**Phosphosite changes in human U2OS osteosarcoma cells treated with longdaysin**

Human U2OS osteosarcoma cells, a widely used model of the cellular circadian clock, were exposed to longdaysin or DMSO vehicle for two days before phosphopeptides were enriched and quantified. Longdaysin is a purine-derived compound that lengthens circadian period. It is thought to act mainly by inhibiting casein kinase I delta and epsilon, which phosphorylate PER proteins, and it also inhibits several CDKs and ERK.

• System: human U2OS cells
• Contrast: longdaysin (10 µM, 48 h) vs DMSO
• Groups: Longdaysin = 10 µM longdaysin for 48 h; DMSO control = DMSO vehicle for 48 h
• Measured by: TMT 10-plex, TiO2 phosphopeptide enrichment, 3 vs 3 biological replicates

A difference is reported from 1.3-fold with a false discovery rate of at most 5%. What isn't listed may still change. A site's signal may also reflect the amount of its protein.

Of 925 phosphorylation sites compared, 38 were higher and 35 lower in “Longdaysin” than in “DMSO control”.

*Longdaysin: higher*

| Symbol | Residue | Protein id | Fold |
| --- | --- | --- | --- |
| TMPO | T74 | G5E972 | 4.7x |
| TMPO | S66 | G5E972 | 4.5x |
| EPB41L3 | S7 and/or S9 | Q9Y2J2 | 2.7x |
| H7C152 | S151 | H7C152 | 1.9x |
| BAIAP2L1 | S329 and/or S331 and/or T334 | Q9UHR4 | 1.9x |
| EPB41L3 | S5 | Q9Y2J2 | 1.8x |
| UBAP2L | Y602 and/or S608 and/or S609 | Q14157 | 1.8x |
| SRRM1 | S694 | Q8IYB3 | 1.8x |
| AEBP2 | S206 | Q6ZN18 | 1.8x |
| ATN1 | S77 and/or S79 | P54259 | 1.8x |
| IFI16 | S153 | Q16666 | 1.7x |
| SRRM1 | S696 | Q8IYB3 | 1.6x |
| PROKR1 | Y352 | Q8TCW9 | 1.5x |
| HMGA1 | S103 | P17096 | 1.5x |
| DTD1 | S205 | Q8TEA8 | 1.5x |
| HMGA1 | S102 | P17096 | 1.5x |
| SMC4 | S22 | Q9NTJ3 | 1.5x |
| NUFIP2 | Y282 and/or T284 | Q7Z417 | 1.5x |
| PDCD4 | S457 | Q53EL6 | 1.5x |
| CAD | S1859 | P27708 | 1.5x |
| LMNA | S414 | P02545 | 1.5x |
| RSF1 | S1098 | Q96T23 | 1.5x |
| UBAP2L | S604 | Q14157 | 1.4x |
| UTP18 | T204 | Q9Y5J1 | 1.4x |
| HMGA1 | S99 | P17096 | 1.4x |
| KIAA1671 | S1701 | Q9BY89 | 1.4x |
| SQSTM1 | T269 and/or S272 | Q13501 | 1.4x |
| PXN | S106 | P49023 | 1.4x |
| CCND2 | S269 | P30279 | 1.4x |
| J9JID7 | S419 | J9JID7 | 1.4x |
| TNKS1BP1 | S429 | Q9C0C2 | 1.4x |
| TAGLN2 | S163 | P37802 | 1.4x |
| PI4K2A | S462 | Q9BTU6 | 1.3x |
| LMNA | T19 and/or T24 | P02545 | 1.3x |
| EFHD2 | S74 | Q96C19 | 1.3x |
| IWS1 | S415 and/or S420 and/or S422 | Q96ST2 | 1.3x |
| C9orf78 | S261 | Q9NZ63 | 1.3x |
| PDAP1 | S60 | Q13442 | 1.3x |

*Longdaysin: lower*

| Gene | Site | Protein id | Fold |
| --- | --- | --- | --- |
| HCFC1 | S1507 | P51610 | 2.3x |
| BCLAF1 | S397 | Q9NYF8 | 2.1x |
| CPSF2 | S419 and/or S420 and/or S423 | Q9P2I0 | 2x |
| LIG1 | S76 | P18858 | 1.7x |
| HSP90AB1 | S255 | P08238 | 1.7x |
| PABIR1 | S143 and/or S147 | Q96E09 | 1.7x |
| E5RFJ8 | S81 | E5RFJ8 | 1.6x |
| VANGL2 | S517 and/or S520 | Q9ULK5 | 1.6x |
| TMX1 | S247 | Q9H3N1 | 1.6x |
| ABCF1 | S228 | Q8NE71 | 1.5x |
| LIG1 | S66 | P18858 | 1.5x |
| SMC4 | S41 | Q9NTJ3 | 1.5x |
| SRRM2 | S1497 and/or S1499 and/or S1502 | Q9UQ35 | 1.5x |
| RPS3 | T221 | P23396 | 1.5x |
| CHAMP1 | S651 and/or S652 | Q96JM3 | 1.5x |
| EHBP1 | S432 and/or S436 | Q8NDI1 | 1.5x |
| AHNAK | S220 | Q09666 | 1.5x |
| APBB2 | S409 and/or S412 | Q92870 | 1.4x |
| CHAMP1 | S653 | Q96JM3 | 1.4x |
| SEC61B | S17 | P60468 | 1.4x |
| SMARCC2 | S306 | Q8TAQ2 | 1.4x |
| SIN3A | S832 | Q96ST3 | 1.4x |
| FNBP4 | S116 | Q8N3X1 | 1.4x |
| AHNAK | S210 | Q09666 | 1.4x |
| ASPM | T1532 and/or Y1534 | Q8IZT6 | 1.4x |
| PSMD2 | S16 | Q13200 | 1.4x |
| ENAH | T489 | Q8N8S7 | 1.4x |
| HSPB1 | S82 | P04792 | 1.4x |
| TNKS1BP1 | S1666 | Q9C0C2 | 1.4x |
| CTR9 | T925 | Q6PD62 | 1.3x |
| CAP2 | S301 | P40123 | 1.3x |
| SRRM2 | S2398 | Q9UQ35 | 1.3x |
| KAT7 | S57 | O95251 | 1.3x |
| RNF20 | S138 | Q5VTR2 | 1.3x |
| CANX | S583 | P27824 | 1.3x |

Thymopoietin (LAP2) sites T74 and S66 show the largest rises, alongside several HMGA1 C-terminal sites. Lower sites include BCLAF1 S397 and HSPB1 S82, which are substrates of CK, CDK and MAPK-pathway kinases, as well as two DNA ligase 1 sites. These are site-level amounts without correction for protein abundance, and two days of kinase inhibition may also slow the cell cycle, so some shifts may be indirect.